Arabidopsis thaliana Apyrase 2 (APY2)

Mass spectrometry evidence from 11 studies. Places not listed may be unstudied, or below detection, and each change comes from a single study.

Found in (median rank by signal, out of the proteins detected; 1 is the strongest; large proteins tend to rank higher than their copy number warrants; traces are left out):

- mature pollen | #1200 of 3700 (1 study)
- root | #1900 of 6600 (3 studies, 580 to 4100)
- shoot | #2400 of 5300 (2 studies, 2200 to 2600)
- seedling | #3000 of 4900 (2 studies, 2400 to 3600)

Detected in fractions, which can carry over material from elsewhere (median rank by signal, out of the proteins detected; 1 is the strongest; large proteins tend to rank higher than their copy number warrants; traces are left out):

- chloroplasts | #570 of 3700 (1 study)
- root, plasma membrane | #1000 of 4800 (1 study)
- cultured cells, clathrin-coated vesicles | #1000 of 3400 (1 study)

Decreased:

- seeds of Arabidopsis thaliana accession Cvi-0 | imbibed (48 h) vs after-ripened seeds, monosomal fraction | quantified only in Cvi AR mono (n=3)
- Arabidopsis thaliana Col-0 plants | carbon starvation vs control with carbon | 1.7-fold (n=4)
- Arabidopsis thaliana plants | carbon starvation vs control with carbon, in atg8 nine-gene mutant | 4-fold (n=4)